== Shc4 (SHC-transforming protein 4) in Mus musculus ==

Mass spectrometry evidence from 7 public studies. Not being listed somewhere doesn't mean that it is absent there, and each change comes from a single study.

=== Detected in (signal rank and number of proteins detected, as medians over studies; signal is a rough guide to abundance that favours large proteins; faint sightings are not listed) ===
- sciatic nerve  no. 3500 of 7000 (3 studies, 3100 to 3700)
- lung  no. 6600 of 9700 (1 study)

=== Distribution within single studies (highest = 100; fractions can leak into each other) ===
- sciatic nerve 100, dorsal root ganglion 30

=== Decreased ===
- mouse embryonic fibroblasts and early iPSC colonies during reprogramming with Yamanaka factors | day 3 vs day 0 of reprogramming, CYLD-deficient | 2.4-fold (n=3)
- allograft tumors of mouse melanoma cells grown in C57BL/6 mice | Ndufs4 knockout vs non-targeting control | 1.7-fold (n=4)

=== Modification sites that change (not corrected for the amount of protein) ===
- S132 phosphorylation (Q6S5L9): hippocampus of adult male C57BL/6N mice | pilocarpine-induced status epilepticus vs mock treatment, both 24 h after, diazepam given to both | 1.4-fold higher (n=4)